## secD (Protein translocase subunit SecD), Pseudomonas aeruginosa

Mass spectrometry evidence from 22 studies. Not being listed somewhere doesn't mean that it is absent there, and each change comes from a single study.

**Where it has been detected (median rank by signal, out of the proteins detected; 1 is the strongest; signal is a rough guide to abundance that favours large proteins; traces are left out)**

• cultured cells (Pseudomonas aeruginosa with Pseudomonas phage WCHPA-P1) — rank 310 of 3400 (1 study)
• cultured cells (Pseudomonas aeruginosa with Pseudomonas phage phiKZ) — rank 290 of 3000 (2 studies, 150 to 420)
• cultured cells — rank 320 of 2700 (17 studies, middle half 250 to 660)
• intracellular in epithelial cells (Pseudomonas aeruginosa with Homo sapiens) — rank 480 of 4200 (1 study)
• pellicle biofilm — rank 1200 of 1800 (1 study)

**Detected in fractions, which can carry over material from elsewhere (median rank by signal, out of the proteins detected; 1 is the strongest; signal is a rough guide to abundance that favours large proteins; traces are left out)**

• cultured cells, polyphosphate granule-enriched pellet — rank 53 of 720 (1 study)
• cultured cells, membranes — rank 240 of 3600 (1 study)
• cultured cells, extracellular vesicles — rank 270 of 1500 (2 studies, 120 to 420)

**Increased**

• carbenicillin (4 h) vs untreated 4 h control — Pseudomonas aeruginosa clinical isolate LESB58 grown in cation-adjusted Mueller-Hinton broth — 2.1-fold (n=4)
• nutrient-replete growth vs 48 h nitrogen starvation — Pseudomonas aeruginosa UCBPP-PA14 cells in MOPS minimal medium — 1.7-fold (n=4)